## Uncharacterized protein (5573091), Aedes aegypti

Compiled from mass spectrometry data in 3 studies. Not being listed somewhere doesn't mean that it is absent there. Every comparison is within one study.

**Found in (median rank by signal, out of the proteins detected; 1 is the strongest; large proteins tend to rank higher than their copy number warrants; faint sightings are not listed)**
- testis (Aedes aegypti with Wolbachia pipientis) | rank 710 of 2400 (1 study)
- midgut | rank 1100 of 2900 (1 study)
- Aag-2 cells | rank 780 of 1400 (1 study)
- Aag-2 cells (Aedes aegypti with Chikungunya virus) | rank 760 of 1300 (1 study)

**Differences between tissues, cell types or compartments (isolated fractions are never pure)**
- early embryo vs testis [Aedes aegypti]: quantified only in testis (n=3)